== BP2213 (GatB/YqeY domain-containing protein), Bordetella pertussis ==

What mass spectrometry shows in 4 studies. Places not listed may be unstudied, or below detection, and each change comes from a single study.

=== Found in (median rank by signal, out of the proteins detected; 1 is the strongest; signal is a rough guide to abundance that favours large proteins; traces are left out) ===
cultured cells; rank 440 of 1500 (4 studies, 360 to 570)

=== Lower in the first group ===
Bordetella pertussis Tohama I cultured in Steiner-Scholte medium | hfq deletion vs wild type, both in iron-depleted medium | 2.6× (n=4)
Bordetella pertussis Tohama I cultured in Steiner-Scholte medium | iron-depleted vs iron-replete medium, hfq mutant | 1.9× (n=4)